## tagX (Putative glycosyltransferase TagX), Staphylococcus aureus

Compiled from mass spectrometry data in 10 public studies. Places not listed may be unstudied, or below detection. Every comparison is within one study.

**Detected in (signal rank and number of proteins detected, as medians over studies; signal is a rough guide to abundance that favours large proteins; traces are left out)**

• cultured cells: no. 870 of 1600 (9 studies, middle half 810 to 1000)

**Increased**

• growth on bovine serum vs growth on BHI, in Staphylococcus aureus JE2 (MRSA) cultures grown on agar: 1.9-fold (n=5)
• growth in milk vs growth on BHI, in Staphylococcus aureus JE2 (MRSA) cultures grown on agar: 2-fold (n=5)